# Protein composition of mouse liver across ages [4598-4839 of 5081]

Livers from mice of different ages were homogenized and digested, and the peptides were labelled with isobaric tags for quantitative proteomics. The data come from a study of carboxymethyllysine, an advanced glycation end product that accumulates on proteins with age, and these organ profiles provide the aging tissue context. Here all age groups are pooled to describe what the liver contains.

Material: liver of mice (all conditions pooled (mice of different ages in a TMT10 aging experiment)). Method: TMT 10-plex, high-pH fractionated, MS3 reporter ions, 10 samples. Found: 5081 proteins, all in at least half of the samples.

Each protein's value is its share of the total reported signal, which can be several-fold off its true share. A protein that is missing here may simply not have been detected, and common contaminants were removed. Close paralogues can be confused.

Uqcc2: 2.2 ppm; Dock4: 2.2 ppm; Tnrc6b: 2.2 ppm; Ythdc2: 2.2 ppm; Polr2h: 2.2 ppm; Nf1: 2.2 ppm; Ttc33: 2.2 ppm; Trmt2a: 2.2 ppm; Rbm7: 2.2 ppm; Rcor1: 2.2 ppm; Dido1: 2.2 ppm; Pole3: 2.2 ppm; Sin3a: 2.2 ppm; Dnajc10: 2.2 ppm; Hgsnat: 2.2 ppm; Slc25a19: 2.2 ppm; Ppt2: 2.2 ppm; Txnl4a: 2.2 ppm; Ebna1bp2: 2.1 ppm; Ankrd44: 2.1 ppm; Eif4ebp1: 2.1 ppm; Trappc13: 2.1 ppm.
Srsf10: 2.1 ppm; Dnaaf10: 2.1 ppm; Gipc1: 2.1 ppm; Gatad2b: 2.1 ppm; Wdfy3: 2.1 ppm; Ppwd1: 2.1 ppm; Pus1: 2.1 ppm; Lrsam1: 2.1 ppm; Sytl5: 2.1 ppm; Ccdc91: 2.1 ppm; Phc3: 2.1 ppm; Grcc10: 2.1 ppm; Akap8l: 2.1 ppm; Rbsn: 2.1 ppm; Inip: 2.1 ppm; Nectin1: 2.1 ppm; Vps18: 2.1 ppm; Sft2d2: 2.1 ppm; Add2: 2.1 ppm; Tp53bp2: 2.1 ppm; Dnajc21: 2.1 ppm; Virma: 2.1 ppm.
Coa6: 2.1 ppm; Trafd1: 2.1 ppm; Polr1a: 2.1 ppm; Map3k20: 2.1 ppm; Pid1: 2.1 ppm; Crygn: 2.1 ppm; Zdhhc6: 2 ppm; Mt1: 2 ppm, found in 9 of 10; Smurf2: 2 ppm; Clec1b: 2 ppm; Tmem160: 2 ppm; Ccnt1: 2 ppm; Nol7: 2 ppm; Tmed3: 2 ppm; Hras: 2 ppm; Cox7a2l: 2 ppm; Ptpn3: 2 ppm; Trim21: 2 ppm; Psd3: 2 ppm; Bcr: 2 ppm; Snx8: 2 ppm; Vps54: 2 ppm.
Gucy1a1: 2 ppm; Rnf181: 2 ppm; Lcn2: 2 ppm; Vti1a: 2 ppm; Tom1l2: 2 ppm; Arhgap12: 2 ppm; Ralbp1: 2 ppm; Lad1: 2 ppm; Ltf: 1.9 ppm; Heatr6: 1.9 ppm; F13a1: 1.9 ppm; Crls1: 1.9 ppm; Nelfe: 1.9 ppm; Vav1: 1.9 ppm; Becn1: 1.9 ppm; Eif1b: 1.9 ppm; Hlcs: 1.9 ppm; Uvrag: 1.9 ppm; Abraxas2: 1.9 ppm; Elovl1: 1.9 ppm; Cnot10: 1.9 ppm; Mpeg1: 1.9 ppm.
Fcer1g: 1.9 ppm; Rcc1l: 1.9 ppm; Scyl1: 1.9 ppm; Rasa3: 1.9 ppm; Man1b1: 1.9 ppm; Tmem168: 1.9 ppm; Arhgap25: 1.9 ppm; Gypa: 1.9 ppm; Alkbh5: 1.9 ppm; Prkcb/Prkca: 1.9 ppm; Rfc4: 1.9 ppm; Mtrfr: 1.9 ppm; Stk38l: 1.9 ppm; Erlin1: 1.9 ppm; Stx16: 1.9 ppm; Casc3: 1.9 ppm; Tmem245: 1.9 ppm; Arln: 1.9 ppm; Samd9l: 1.8 ppm; Chka: 1.8 ppm; Tbc1d22a: 1.8 ppm; Nudcd3: 1.8 ppm.
Pde3b: 1.8 ppm; Smpd4: 1.8 ppm; Tia1/Tial1: 1.8 ppm; Eps8: 1.8 ppm; Poglut2: 1.8 ppm; Pars2: 1.8 ppm; Papola: 1.8 ppm; MLV-related proviral Env polyprotein (P10404): 1.8 ppm; Rftn1: 1.8 ppm; Rnaseh2b: 1.8 ppm; Ccnk: 1.8 ppm; Kcmf1: 1.8 ppm; Mkrn2: 1.8 ppm; Pdpk1: 1.8 ppm; Ptprk: 1.8 ppm; Ap4e1: 1.8 ppm; Unc119b: 1.8 ppm; Nxt2: 1.7 ppm; Ddx51: 1.7 ppm; Plscr4: 1.7 ppm; Gnpda2: 1.7 ppm; Ntm: 1.7 ppm.
Tfb2m: 1.7 ppm; Mcm7: 1.7 ppm; Fam185a: 1.7 ppm; Rb1cc1: 1.7 ppm; Gimd1: 1.7 ppm; Ocln: 1.7 ppm; Sytl4: 1.7 ppm; Mtfr1: 1.7 ppm; Senp8: 1.7 ppm; Klhdc7a: 1.7 ppm; Agpat5: 1.7 ppm; Aagab: 1.7 ppm; Atp7b: 1.7 ppm; Fig4: 1.7 ppm; Filip1l: 1.7 ppm; F12: 1.6 ppm; Exoc6: 1.6 ppm; Trit1: 1.6 ppm; Dcaf5: 1.6 ppm; Dis3l: 1.6 ppm; Cyth1: 1.6 ppm; Adnp: 1.6 ppm.
Bcl7b: 1.6 ppm; Smad5: 1.6 ppm; Pex10: 1.6 ppm; Rab11a: 1.6 ppm; Fundc1: 1.6 ppm; Riok3: 1.6 ppm; Mindy3: 1.6 ppm; Pomp: 1.6 ppm; Dapk3: 1.6 ppm; Fitm2: 1.6 ppm; Bud23: 1.6 ppm; Meak7: 1.6 ppm; Chpt1: 1.6 ppm; Stk16: 1.6 ppm; Ablim3: 1.6 ppm; Itgb3: 1.6 ppm; Rft1: 1.6 ppm; Fchsd2: 1.6 ppm; Nosip: 1.6 ppm; Sipa1: 1.6 ppm; Fcgr3: 1.6 ppm; Habp2: 1.6 ppm.
Uncharacterized protein KIAA1143 homolog (Q8K039): 1.6 ppm; Myadm: 1.6 ppm; Arl6ip4: 1.6 ppm; Slc23a1: 1.6 ppm; Mark2: 1.5 ppm; Cav1: 1.5 ppm; Tmem86b: 1.5 ppm; Elovl6: 1.5 ppm; Pum1: 1.5 ppm; Lemd3: 1.5 ppm; Ube2a: 1.5 ppm; Trrap: 1.5 ppm; Trim2: 1.5 ppm; Gpn1: 1.5 ppm; Stk10: 1.5 ppm; Shoc2: 1.5 ppm; Shank3: 1.5 ppm; Znf281: 1.5 ppm; Smad2: 1.5 ppm; Caap1: 1.5 ppm; Patj: 1.5 ppm; Met: 1.5 ppm.
Tgtp1: 1.5 ppm; Ano6: 1.5 ppm; Rbfa: 1.5 ppm; Col1a2: 1.5 ppm; Lipe: 1.5 ppm; Bcam: 1.4 ppm; Zfp36l1: 1.4 ppm; Igkv12-41: 1.4 ppm; Usp25: 1.4 ppm; Smtn: 1.4 ppm; Urb1: 1.4 ppm; Cstf2t: 1.4 ppm; Nhsl3: 1.4 ppm; Ints14: 1.4 ppm; Cebpb: 1.4 ppm; Ifit2: 1.4 ppm; Rnf31: 1.4 ppm; Vnn1: 1.4 ppm; Tomm34: 1.4 ppm; Slfn5: 1.4 ppm; Fnbp4: 1.4 ppm; Znrf2: 1.4 ppm.
Dmxl2: 1.4 ppm; Ppp1r12c: 1.4 ppm; Mtrr: 1.4 ppm; Smg6: 1.4 ppm; Sh2b1: 1.4 ppm; Naa20: 1.4 ppm; Etv6: 1.4 ppm; Smoc1: 1.4 ppm; Itga9: 1.4 ppm; Nid1: 1.4 ppm; Fgd6: 1.4 ppm; Asxl3: 1.4 ppm; Ppp1r12b: 1.4 ppm; Igfbp4: 1.4 ppm; Slc9a9: 1.3 ppm; Adat1: 1.3 ppm; Ift25: 1.3 ppm; Zng1: 1.3 ppm; Cdk13: 1.3 ppm; Ythdc1: 1.3 ppm; Fmnl2: 1.3 ppm; Pla2g6: 1.3 ppm.